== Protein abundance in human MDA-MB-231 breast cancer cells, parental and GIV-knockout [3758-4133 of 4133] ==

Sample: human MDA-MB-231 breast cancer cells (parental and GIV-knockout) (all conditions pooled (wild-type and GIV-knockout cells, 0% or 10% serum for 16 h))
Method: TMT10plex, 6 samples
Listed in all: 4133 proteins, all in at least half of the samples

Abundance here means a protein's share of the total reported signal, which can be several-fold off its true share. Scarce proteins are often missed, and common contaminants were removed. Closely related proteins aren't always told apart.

Zinc finger C2HC domain-containing protein 1A (ZC2HC1A): 8.6 ppm
2-(3-amino-3-carboxypropyl)histidine synthase subunit 2 (DPH2): 8.6 ppm
Peroxisomal bifunctional enzyme (EHHADH): 8.6 ppm
RNA helicase (DDX55): 8.6 ppm
Zinc finger protein 384 (ZNF384): 8.5 ppm
Protein THEM6 (THEM6): 8.5 ppm
Transcription initiation factor TFIID subunit 4 (TAF4): 8.5 ppm
Zinc transporter ZIP10 (SLC39A10): 8.5 ppm
Protein ARK2N (ARK2N): 8.4 ppm
Nonsense-mediated mRNA decay factor SMG9 (SMG9): 8.4 ppm
SR-related and CTD-associated factor 8 (SCAF8): 8.4 ppm
tRNA (guanine(27)-N(2))-dimethyltransferase (TRMT1L): 8.4 ppm
Vacuolar protein sorting-associated protein 53 homolog (VPS53): 8.4 ppm
Chromosome transmission fidelity protein 18 homolog (CHTF18): 8.4 ppm
BRISC and BRCA1-A complex member 1 (BABAM1): 8.4 ppm
DNA helicase (CHD8): 8.3 ppm
SLAIN motif-containing protein 2 (SLAIN2): 8.3 ppm
Checkpoint protein HUS1 (HUS1): 8.3 ppm
Partitioning defective 3 homolog (PARD3): 8.3 ppm
Casein kinase I isoform delta (CSNK1D): 8.3 ppm
Pre-B-cell leukemia transcription factor 1 (PBX1): 8.3 ppm
V-type proton ATPase 116 kDa subunit a 1 (ATP6V0A1): 8.3 ppm
ERBB receptor feedback inhibitor 1 (ERRFI1): 8.3 ppm
Cyclin-dependent kinase 17 (CDK17): 8.3 ppm
Neuropilin-2 (NRP2): 8.3 ppm
Junction-mediating and -regulatory protein (JMY): 8.3 ppm
Autophagy-related protein 9A (ATG9A): 8.2 ppm
Heterogeneous nuclear ribonucleoprotein L-like (HNRNPLL): 8.2 ppm
Next to BRCA1 gene 1 protein (NBR1): 8.1 ppm
Spectrin beta chain, non-erythrocytic 2 (SPTBN2): 8.1 ppm
CD99 antigen-like protein 2 (CD99L2): 8.1 ppm
Chloride intracellular channel protein 5 (CLIC5): 8.1 ppm
Alpha-N-acetylglucosaminidase (NAGLU): 8.1 ppm
Neugrin (NGRN): 8 ppm
Proline and serine-rich protein 2 (PROSER2): 8 ppm
Histone lysine demethylase PHF8 (PHF8): 8 ppm
FAD-linked sulfhydryl oxidase ALR (GFER): 8 ppm
Pre-rRNA-processing protein TSR2 homolog (TSR2): 7.9 ppm
E3 ubiquitin-protein ligase RNF169 (RNF169): 7.9 ppm
Polypyrimidine tract-binding protein 2 (PTBP2): 7.9 ppm
C4a anaphylatoxin (C4A): 7.9 ppm
L-lactate dehydrogenase (LDHAL6A): 7.9 ppm
Dynein light chain Tctex-type 3 (DYNLT3): 7.9 ppm
Polypeptide N-acetylgalactosaminyltransferase 5 (GALNT5): 7.9 ppm
TBC1 domain family member 5 (TBC1D5): 7.8 ppm
Zinc-regulated GTPase metalloprotein activator 1E (ZNG1E): 7.8 ppm
Nodal modulator 3 (NOMO3): 7.8 ppm
Protein Hook homolog 3 (HOOK3): 7.8 ppm
tRNA (guanine-N(7)-)-methyltransferase (METTL1): 7.8 ppm
Smoothelin (SMTN): 7.8 ppm
NADH dehydrogenase [ubiquinone] flavoprotein 3, mitochondrial (NDUFV3): 7.8 ppm
Nucleolar pre-ribosomal-associated protein 1 (URB1): 7.8 ppm
FAD synthase (FLAD1): 7.7 ppm
Retinoic acid receptor RXR-beta (RXRB): 7.7 ppm
Kinesin-like protein KIF20A (KIF20A): 7.7 ppm
Probable arginine--tRNA ligase, mitochondrial (RARS2): 7.7 ppm
Sterile alpha motif domain-containing protein 9 (SAMD9): 7.7 ppm
Ubiquinone biosynthesis monooxygenase COQ6, mitochondrial (COQ6): 7.7 ppm
2-deoxy-D-ribose 5-phosphate aldolase (DERA): 7.7 ppm
Zinc finger MYM-type protein 4 (ZMYM4): 7.6 ppm
Guanine nucleotide-exchange factor SEC12 (PREB): 7.6 ppm
All trans-polyprenyl-diphosphate synthase PDSS2 (PDSS2): 7.6 ppm
1-acyl-sn-glycerol-3-phosphate acyltransferase epsilon (AGPAT5): 7.6 ppm
Polyadenylate-binding protein (PABPC4): 7.6 ppm
G patch domain-containing protein 1 (GPATCH1): 7.6 ppm
Rapamycin-insensitive companion of mTOR (RICTOR): 7.6 ppm
Retrotransposon-derived protein PEG10 (PEG10): 7.6 ppm
Bridge-like lipid transfer protein family member 2 (BLTP2): 7.5 ppm
Exportin-4 (XPO4): 7.5 ppm
Regulator of microtubule dynamics protein 2 (RMDN2): 7.5 ppm
Nucleolysin TIA-1 isoform p40 (TIA1): 7.5 ppm
Constitutive coactivator of PPAR-gamma-like protein 2 (FAM120C): 7.4 ppm
tRNA (34-2'-O)-methyltransferase regulator WDR6 (WDR6): 7.4 ppm
Histone H1.3 (H1-3): 7.4 ppm
Pre-mRNA 3'-end-processing factor FIP1 (FIP1L1): 7.4 ppm
Palmdelphin (PALMD): 7.3 ppm
Synaptotagmin-like protein 4 (SYTL4): 7.3 ppm
Protein phosphatase Slingshot homolog 3 (SSH3): 7.3 ppm
Immortalization up-regulated protein (IMUP): 7.3 ppm
Isopentenyl-diphosphate Delta-isomerase 1 (IDI1): 7.3 ppm
Stress-activated protein kinase JNK (MAPK10): 7.2 ppm
Superkiller complex protein 2 (SKIC2): 7.2 ppm
Serine/threonine-protein kinase 26 (STK26): 7.2 ppm
N(4)-(beta-N-acetylglucosaminyl)-L-asparaginase (AGA): 7.2 ppm
RNA-binding protein Musashi homolog 1 (MSI1): 7.2 ppm
High affinity cationic amino acid transporter 1 (SLC7A1): 7.1 ppm
Sex comb on midleg-like protein 2 (SCML2): 7.1 ppm
Endothelial differentiation-related factor 1 (EDF1): 7.1 ppm
Putative heat shock protein HSP 90-beta-3 (HSP90AB3P): 7 ppm
Aldehyde dehydrogenase family 3 member B1 (ALDH3B1): 7 ppm
Protein phosphatase 1 regulatory subunit 12C (PPP1R12C): 7 ppm
Centrosomal protein of 44 kDa (CEP44): 7 ppm
Sperm-associated antigen 1 (SPAG1): 6.9 ppm
tRNA (guanine(26)-N(2))-dimethyltransferase (TRMT1): 6.9 ppm
Amyloid beta A4 precursor protein-binding family B member 1-interacting protein (APBB1IP): 6.9 ppm
Ral GTPase-activating protein subunit beta (RALGAPB): 6.9 ppm
Envoplakin (EVPL): 6.8 ppm
Syntaxin-10 (STX10): 6.8 ppm
Chromodomain-helicase-DNA-binding protein 7 (CHD7): 6.8 ppm
Histone H2B type 1-J (H2BC11): 6.8 ppm
Selenocysteine lyase (SCLY): 6.8 ppm
GPI-anchor transamidase component PIGU (PIGU): 6.8 ppm
General transcription factor 3C polypeptide 5 (GTF3C5): 6.7 ppm
Transcription factor MafG (MAFG): 6.7 ppm
Regulator of telomere elongation helicase 1 (RTEL1): 6.6 ppm
Rho GTPase-activating protein SYDE1 (SYDE1): 6.6 ppm
Septin (SEPTIN8): 6.6 ppm
HLA class I histocompatibility antigen, C alpha chain (HLA-C): 6.5 ppm
Sigma non-opioid intracellular receptor 1 (SIGMAR1): 6.5 ppm
Lethal(3)malignant brain tumor-like protein 2 (L3MBTL2): 6.5 ppm
Glucose-6-phosphate isomerase (K7ESF4): 6.5 ppm
Vacuolar protein sorting-associated protein 18 homolog (VPS18): 6.5 ppm
Alkaline phosphatase, germ cell type (ALPG): 6.5 ppm
Cyclic AMP-dependent transcription factor ATF-1 (ATF1): 6.5 ppm
Ribosomal protein eS27-like (RPS27L): 6.5 ppm
Protein mono-ADP-ribosyltransferase PARP14 (PARP14): 6.4 ppm
Chimeric ERCC6-PGBD3 protein (ERCC6): 6.4 ppm
UDP-glucuronic acid decarboxylase 1 (UXS1): 6.4 ppm
5-taurinomethyluridine-[tRNA] synthase subunit GTPB3, mitochondrial (GTPBP3): 6.4 ppm
Cell division cycle-associated protein 2 (CDCA2): 6.4 ppm
Chromodomain-helicase-DNA-binding protein 2 (CHD2): 6.4 ppm
F-box-like/WD repeat-containing protein TBL1X (TBL1X): 6.4 ppm
Membrane-associated phosphatidylinositol transfer protein 1 (PITPNM1): 6.4 ppm
Reticulon (RTN4): 6.3 ppm
Copper-transporting ATPase 1 (ATP7A): 6.3 ppm
KH homology domain-containing protein 4 (KHDC4): 6.3 ppm
mRNA-decapping enzyme 1A (DCP1A): 6.3 ppm
WASH complex subunit 2A (WASHC2A): 6.3 ppm
Guanidinoacetate N-methyltransferase (GAMT): 6.3 ppm
Plasminogen activator inhibitor 2 (SERPINB2): 6.2 ppm
DNA excision repair protein ERCC-6-like (ERCC6L): 6.2 ppm
Transmembrane protein 59 (TMEM59): 6.2 ppm
Protein unc-119 homolog B (UNC119B): 6.2 ppm
AP-1 complex subunit gamma-like 2 (AP1G2): 6.1 ppm
Misshapen-like kinase 1 (MINK1): 6.1 ppm
Kinesin-like protein (KIF18B): 6.1 ppm
Thrombospondin type-1 domain-containing protein 4 (THSD4): 6.1 ppm
Regulator of nonsense transcripts 2 (UPF2): 6.1 ppm
Serine/threonine-protein kinase Nek6 (NEK6): 6.1 ppm
Neuroserpin (SERPINI1): 6.1 ppm
Non-specific serine/threonine protein kinase (CDC42BPA): 6 ppm
Serpin B8 (SERPINB8): 6 ppm
Zinc finger protein 808 (ZNF808): 6 ppm
Dynein axonemal assembly factor 5 (DNAAF5): 6 ppm
Heterogeneous nuclear ribonucleoprotein A1-like 2 (HNRNPA1L2): 6 ppm
tRNA (adenine(58)-N(1))-methyltransferase (TRMT61A): 6 ppm
Nesprin-1 (SYNE1): 6 ppm
Protein strawberry notch homolog 1 (SBNO1): 6 ppm
NF-kappa-B inhibitor-interacting Ras-like protein 2 (NKIRAS2): 5.9 ppm
Protein lin-54 homolog (LIN54): 5.9 ppm
Cystine/glutamate transporter (SLC7A11): 5.8 ppm, detected in 5 of 6
1-phosphatidylinositol 4,5-bisphosphate phosphodiesterase delta-3 (PLCD3): 5.8 ppm
Glycylpeptide N-tetradecanoyltransferase 2 (NMT2): 5.8 ppm
Target of Myb1 membrane trafficking protein (TOM1): 5.8 ppm
E3 ISG15--protein ligase HERC5 (HERC5): 5.8 ppm
Complement decay-accelerating factor (CD55): 5.8 ppm
Ragulator complex protein LAMTOR1 (LAMTOR1): 5.7 ppm
Huntingtin-interacting protein K (HYPK): 5.7 ppm
Leucine-rich repeat and calponin homology domain-containing protein 1 (LRCH1): 5.7 ppm
MICAL-like protein 1 (MICALL1): 5.7 ppm
Plakophilin-2 (PKP2): 5.7 ppm
Serine/threonine-protein phosphatase 2B catalytic subunit gamma isoform (PPP3CC): 5.7 ppm
Receptor-type tyrosine-protein phosphatase F (PTPRF): 5.7 ppm
Mitochondrial import inner membrane translocase subunit Tim17-A (TIMM17A): 5.7 ppm
Serine/threonine-protein phosphatase 6 regulatory subunit 1 (PPP6R1): 5.6 ppm
Ubiquitin carboxyl-terminal hydrolase 8 (USP8): 5.6 ppm
Mitogen-activated protein kinase kinase kinase kinase 4 (MAP4K4): 5.6 ppm
Guanine nucleotide-binding protein-like 1 (GNL1): 5.6 ppm
Thioredoxin-disulfide reductase (TXNRD2): 5.6 ppm
Serine/threonine-protein kinase N1 (PKN1): 5.6 ppm
Arf-GAP with SH3 domain, ANK repeat and PH domain-containing protein 2 (ASAP2): 5.5 ppm
Methylated-DNA--protein-cysteine methyltransferase (MGMT): 5.5 ppm
RCC1 domain-containing protein 1 (RCCD1): 5.5 ppm
E3 ubiquitin-protein ligase UBR2 (UBR2): 5.5 ppm
Glycogen synthase kinase-3 beta (GSK3B): 5.4 ppm
Protocadherin beta-15 (PCDHB15): 5.4 ppm
N-acetyltaurine hydrolase (PTER): 5.4 ppm
Lysine-specific demethylase 4A (KDM4A): 5.4 ppm
Sentrin-specific protease 1 (SENP1): 5.3 ppm
DISP complex protein LRCH3 (LRCH3): 5.3 ppm
Heat shock 70 kDa protein 12A (HSPA12A): 5.3 ppm
Histone H3.3 (H3-3A): 5.3 ppm
Syntaxin-6 (STX6): 5.2 ppm
Metaxin-2 (MTX2): 5.2 ppm
Threonylcarbamoyl-AMP synthase (YRDC): 5.2 ppm
Dynamin GTPase (DNM1): 5.1 ppm
Syndetin (VPS50): 5.1 ppm
Arf-GAP with coiled-coil, ANK repeat and PH domain-containing protein 2 (ACAP2): 5.1 ppm
Rho guanine nucleotide exchange factor 16 (ARHGEF16): 5.1 ppm
Nuclear receptor coactivator 7 (NCOA7): 5.1 ppm
Guanine nucleotide-binding protein G(i) subunit alpha-1 (GNAI1): 5.1 ppm
Protein Wnt-5b (WNT5B): 5.1 ppm
Heterogeneous nuclear ribonucleoprotein Q (SYNCRIP): 5 ppm
Leucine-rich repeat protein SHOC-2 (SHOC2): 5 ppm
5'-deoxynucleotidase HDDC2 (HDDC2): 5 ppm
Plasma membrane calcium-transporting ATPase 3 (ATP2B3): 4.9 ppm
Nuclear envelope pore membrane protein POM 121C (POM121C): 4.9 ppm
WASH complex subunit 2C (WASHC2C): 4.8 ppm
Pituitary homeobox 1 (PITX1): 4.8 ppm
Host cell factor 1 (HCFC1): 4.8 ppm
Apolipoprotein L2 (APOL2): 4.8 ppm
Krueppel-like factor 16 (KLF16): 4.8 ppm
Integrator complex subunit 7 (INTS7): 4.7 ppm
Signal-induced proliferation-associated 1-like protein 1 (SIPA1L1): 4.7 ppm
CLIP-associating protein 2 (CLASP2): 4.7 ppm
CUGBP Elav-like family member 2 (CELF2): 4.7 ppm
Proto-oncogene tyrosine-protein kinase Src (SRC): 4.7 ppm
Leucine-rich repeat-containing protein 1 (LRRC1): 4.6 ppm
Nuclear receptor-binding protein (NRBP1): 4.6 ppm
E3 ubiquitin-protein ligase synoviolin (SYVN1): 4.6 ppm
Squalene synthase (FDFT1): 4.6 ppm
Peptidyl-prolyl cis-trans isomerase NIMA-interacting 4 (PIN4): 4.5 ppm
Ras GTPase-activating-like protein IQGAP2 (IQGAP2): 4.5 ppm
6-phosphofructo-2-kinase/fructose-2,6-bisphosphatase 2 (PFKFB2): 4.5 ppm
E3 ubiquitin-protein ligase SMURF2 (SMURF2): 4.5 ppm
Amine oxidase [flavin-containing] B (MAOB): 4.5 ppm
Kynurenine--oxoglutarate transaminase 1 (KYAT1): 4.4 ppm
Mothers against decapentaplegic homolog 5 (SMAD5): 4.4 ppm
Protein Smaug homolog 2 (SAMD4B): 4.4 ppm
Glucocorticoid receptor (NR3C1): 4.4 ppm
Tight junction-associated protein 1 (TJAP1): 4.3 ppm
Microtubule cross-linking factor 1 (MTCL1): 4.3 ppm
E3 ubiquitin-protein ligase HECTD3 (HECTD3): 4.3 ppm
Nuclear factor 1 (NFIB): 4.3 ppm
BH3-interacting domain death agonist (BID): 4.3 ppm
Ubiquitin-conjugating enzyme E2 C (UBE2C): 4.3 ppm
ATPase family AAA domain-containing protein 3B (ATAD3B): 4.2 ppm
Serine/threonine-protein kinase 4 (STK4): 4.2 ppm
Paraplegin (SPG7): 4.2 ppm
Phosphatidylinositol 4-kinase alpha (PI4KA): 4.2 ppm
Testis-specific Y-encoded-like protein 2 (TSPYL2): 4.1 ppm
Zinc finger protein 512B (ZNF512B): 4.1 ppm
Copine-2 (CPNE2): 4.1 ppm
Rab9 effector protein with kelch motifs (RABEPK): 4.1 ppm
E3 ubiquitin-protein ligase MYCBP2 (MYCBP2): 4.1 ppm
Condensin-2 complex subunit H2 (NCAPH2): 4 ppm
eEF1A lysine and N-terminal methyltransferase (METTL13): 4 ppm
Sacsin (SACS): 4 ppm
Methylthioribose-1-phosphate isomerase (MRI1): 3.9 ppm
Maestro heat-like repeat-containing protein family member 1 (MROH1): 3.9 ppm
Molybdenum cofactor sulfurase (MOCOS): 3.9 ppm
Fatty acyl-CoA reductase 1 (FAR1): 3.9 ppm
Progesterone-induced-blocking factor 1 (PIBF1): 3.8 ppm
Dynamin GTPase (DNM3): 3.8 ppm
DNA/RNA-binding protein KIN17 (KIN): 3.8 ppm
Synaptosomal-associated protein 23 (SNAP23): 3.8 ppm
Synergin gamma (SYNRG): 3.8 ppm
UPF0711 protein C18orf21 (C18orf21): 3.7 ppm
Regucalcin (RGN): 3.7 ppm
Transforming acidic coiled-coil-containing protein 3 (TACC3): 3.7 ppm
Myosin light polypeptide 6 (MYL6): 3.7 ppm
F-box/LRR-repeat protein 18 (FBXL18): 3.6 ppm
Receptor-type tyrosine-protein phosphatase S (PTPRS): 3.5 ppm
cAMP-dependent protein kinase catalytic subunit beta (PRKACB): 3.5 ppm
Mitofusin-1 (MFN1): 3.5 ppm
Protein spire homolog 1 (SPIRE1): 3.5 ppm
E1A-binding protein p400 (EP400): 3.5 ppm
Cell division cycle-associated 7-like protein (CDCA7L): 3.5 ppm
Beta-arrestin-2 (ARRB2): 3.5 ppm
Ras-related protein Rab-9A (RAB9A): 3.4 ppm
Cell death regulator Aven (AVEN): 3.4 ppm
Sorbin and SH3 domain-containing protein 2 (SORBS2): 3.4 ppm
Ras-related protein Rab-30 (RAB30): 3.4 ppm
Myosin phosphatase Rho-interacting protein (MPRIP): 3.4 ppm
DNA polymerase subunit gamma-1 (POLG): 3.4 ppm
Non-specific serine/threonine protein kinase (WNK2): 3.3 ppm
Thymidine phosphorylase (TYMP): 3.3 ppm
Glycogen phosphorylase, muscle form (PYGM): 3.3 ppm
BRCA1-associated RING domain protein 1 (BARD1): 3.3 ppm
Ras-related protein Rab-4B (RAB4B): 3.3 ppm
Probable RNA-binding protein 23 (RBM23): 3.2 ppm
RBR-type E3 ubiquitin transferase (RNF31): 3.2 ppm
Spliceosome-associated protein CWC27 homolog (CWC27): 3.2 ppm
Unconventional myosin-IXb (MYO9B): 3.2 ppm
Diphosphoinositol polyphosphate phosphohydrolase 1 (NUDT3): 3.2 ppm
Protein FAM118B (FAM118B): 3.2 ppm
BOS complex subunit NOMO2 (NOMO2): 3.2 ppm
Ras-related protein Rab-3D (RAB3D): 3.2 ppm
HSPA1L (HSPA1L): 3.1 ppm
tRNA (guanine-N(7)-)-methyltransferase non-catalytic subunit WDR4 (WDR4): 3.1 ppm
Glial fibrillary acidic protein (GFAP): 3 ppm
small monomeric GTPase (HRAS): 3 ppm
Eukaryotic peptide chain release factor GTP-binding subunit ERF3B (GSPT2): 3 ppm
Putative beta-actin-like protein 3 (POTEKP): 2.9 ppm
Leucine-rich repeat-containing protein 41 (LRRC41): 2.9 ppm
Zinc finger protein 768 (ZNF768): 2.9 ppm
Nucleoporin GLE1 (GLE1): 2.9 ppm
Solute carrier family 12 member 4 (SLC12A4): 2.9 ppm
Zinc finger protein 579 (ZNF579): 2.9 ppm
Pumilio homolog 2 (PUM2): 2.9 ppm
Hemicentin-2 (HMCN2): 2.8 ppm
N-alpha-acetyltransferase 16, NatA auxiliary subunit (NAA16): 2.8 ppm
Polyubiquitin-B (UBB): 2.8 ppm
DnaJ homolog subfamily B member 2 (DNAJB2): 2.7 ppm
Dynamin-like GTPase OPA1, mitochondrial (OPA1): 2.7 ppm
Centrosome-associated protein 350 (CEP350): 2.7 ppm
Receptor protein-tyrosine kinase (EPHA6): 2.5 ppm
Nuclear factor 1 (NFIA): 2.5 ppm
Rho-related GTP-binding protein RhoB (RHOB): 2.5 ppm
Nucleolar protein 9 (NOP9): 2.5 ppm
Tumor suppressor candidate 3 (TUSC3): 2.5 ppm, detected in 5 of 6
FERM, ARHGEF and pleckstrin domain-containing protein 1 (FARP1): 2.5 ppm
Histone H1.1 (H1-1): 2.4 ppm
Testisin (PRSS21): 2.4 ppm
Ester hydrolase C11orf54 (C11orf54): 2.4 ppm
Muscleblind-like protein 2 (MBNL2): 2.3 ppm
Protein kinase C epsilon type (PRKCE): 2.3 ppm
Glyceraldehyde-3-phosphate dehydrogenase, testis-specific (GAPDHS): 2.3 ppm
Aspartyl aminopeptidase (DNPEP): 2.2 ppm
Ras-related protein Rab-33B (RAB33B): 2.2 ppm
Microtubule-actin cross-linking factor 1 isoforms 1/2/3/5 (MACF1): 2.2 ppm
Kinesin-like protein KIF13B (KIF13B): 2.2 ppm
Signal transducing adapter molecule 2 (STAM2): 2.2 ppm
Clathrin heavy chain 2 (CLTCL1): 2.2 ppm
HLA class I histocompatibility antigen, alpha chain F (HLA-F): 2.2 ppm
GMP reductase 1 (GMPR): 2.1 ppm
Serine protease HTRA3 (HTRA3): 2.1 ppm
Serine-protein kinase ATM (ATM): 2.1 ppm
Dual specificity mitogen-activated protein kinase kinase 6 (MAP2K6): 2.1 ppm
Eukaryotic translation initiation factor 5A-1-like (EIF5AL1): 2.1 ppm
CCR4-NOT transcription complex subunit 10 (CNOT10): 2 ppm
Nuclear receptor corepressor 2 (NCOR2): 2 ppm
Calcium-binding and coiled-coil domain-containing protein 1 (CALCOCO1): 2 ppm
Cyclic AMP-responsive element-binding protein 1 (CREB1): 2 ppm
Polypeptide N-acetylgalactosaminyltransferase 4 (GALNT4): 1.9 ppm
Polypeptide N-acetylgalactosaminyltransferase (POC1B-GALNT4): 1.9 ppm
BTB/POZ domain-containing protein KCTD3 (KCTD3): 1.9 ppm
Kelch-like ECH-associated protein 1 (KEAP1): 1.8 ppm
Ribosomal protein S6 kinase (RPS6KA4): 1.8 ppm
Sodium/potassium-transporting ATPase subunit alpha (ATP1A3): 1.8 ppm
Sodium/potassium-transporting ATPase subunit alpha (A0A2R8YEY8): 1.8 ppm
Palmitoyltransferase (ZDHHC20): 1.8 ppm
Beta-1-syntrophin (SNTB1): 1.8 ppm
DNA repair protein complementing XP-C cells (XPC): 1.7 ppm
G2 and S phase-expressed protein 1 (GTSE1): 1.7 ppm
Phosphatase and actin regulator 4 (PHACTR4): 1.7 ppm
Ubiquitin-ribosomal protein eL40 fusion protein (UBA52): 1.7 ppm
Treacle protein (TCOF1): 1.7 ppm
ATP-binding cassette sub-family C member 4 (ABCC4): 1.7 ppm
Septin (SEPTIN6): 1.6 ppm
Glutamate-rich protein 1 (ERICH1): 1.6 ppm
GPN-loop GTPase 1 (GPN1): 1.5 ppm
Protein SCAI (SCAI): 1.5 ppm
Putative nascent polypeptide-associated complex subunit alpha-like protein (NACA4P): 1.5 ppm
Tubulin beta 8B (TUBB8B): 1.5 ppm
La-related protein 1B (LARP1B): 1.5 ppm
G-protein coupled receptor-associated protein LMBRD2 (LMBRD2): 1.4 ppm
Polyhomeotic-like protein 3 (PHC3): 1.4 ppm
Non-structural maintenance of chromosomes element 3 homolog (NSMCE3): 1.3 ppm
Basal cell adhesion molecule (BCAM): 1.3 ppm
Hamartin (TSC1): 1.3 ppm
Non-specific serine/threonine protein kinase (MARK3): 1.2 ppm
Sphingosine-1-phosphate phosphatase 1 (SGPP1): 1.2 ppm
Casein kinase I isoform epsilon (CSNK1E): 1.2 ppm
Tumor protein D52 (TPD52): 1.2 ppm
Breakpoint cluster region protein (BCR): 1.1 ppm
Zinc finger protein 629 (ZNF629): 1.1 ppm
Probable helicase senataxin (SETX): 1.1 ppm
Stromal interaction molecule 2 (STIM2): 1.1 ppm
Receptor protein-tyrosine kinase (EPHB4): 1.1 ppm
Interferon-related developmental regulator 1 (IFRD1): 1 ppm
TGF-beta-activated kinase 1 and MAP3K7-binding protein 2 (TAB2): 1 ppm
SH3KBP1-binding protein 1 (SHKBP1): 0.85 ppm, detected in 5 of 6
Ubiquitin carboxyl-terminal hydrolase (UCHL5): 0.83 ppm
Ran-binding protein 6 (RANBP6): 0.75 ppm
PCAF_N domain-containing protein (K7ERQ8): 0.75 ppm
BOS complex subunit NOMO1 (NOMO1): 0.64 ppm
Fragile X messenger ribonucleoprotein 1 (FMR1): 0.63 ppm
RanBP2-like and GRIP domain-containing protein 4 (RGPD4): 0.62 ppm
Putative heat shock protein HSP 90-alpha A4 (HSP90AA4P): 0.39 ppm, detected in 5 of 6
SWI/SNF-related matrix-associated actin-dependent regulator of chromatin subfamily D member 1 (SMARCD1): 0.37 ppm
Neurobeachin (NBEA): 0.24 ppm, detected in 4 of 6
Melanoma-associated antigen D1 (MAGED1): 0.18 ppm, detected in 4 of 6
E3 ubiquitin-protein ligase UHRF2 (UHRF2): 0.15 ppm, detected in 4 of 6
Histone H3.1 (H3C1): 0.11 ppm, detected in 4 of 6
CREB-binding protein (CREBBP): 0.06 ppm, detected in 4 of 6